**XP_003126970.2 (nuclear transport factor 2), Sus scrofa**

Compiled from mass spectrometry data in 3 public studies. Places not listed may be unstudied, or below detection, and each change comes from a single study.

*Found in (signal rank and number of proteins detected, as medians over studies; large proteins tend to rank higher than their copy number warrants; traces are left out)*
* triceps brachii muscle	rank 230 of 950 (1 study)
* biceps femoris muscle	rank 240 of 910 (1 study)
* skeletal muscle	rank 360 of 1800 (2 studies, 270 to 440)
* skeletal muscle (thigh)	rank 410 of 1700 (1 study)
* skeletal muscle (upper arm)	rank 520 of 1600 (1 study)
* muscle satellite cells	rank 810 of 2700 (1 study)
* heart	rank 810 of 1300 (2 studies, 580 to 1000)